Title: HYI, Putative hydroxypyruvate isomerase in Macaca fascicularis [A0A2K5VFF2]

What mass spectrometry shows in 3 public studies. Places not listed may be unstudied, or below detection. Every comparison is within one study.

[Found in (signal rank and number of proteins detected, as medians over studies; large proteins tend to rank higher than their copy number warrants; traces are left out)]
  liver | rank 2000 of 4300 (1 study)
  spinal cord | rank 2400 of 5200 (1 study)
  cerebral cortex | rank 3700 of 5300 (1 study)

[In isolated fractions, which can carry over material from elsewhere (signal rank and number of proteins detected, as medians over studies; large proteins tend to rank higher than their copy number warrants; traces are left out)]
  cerebral cortex, synaptosomes | rank 2200 of 7900 (1 study)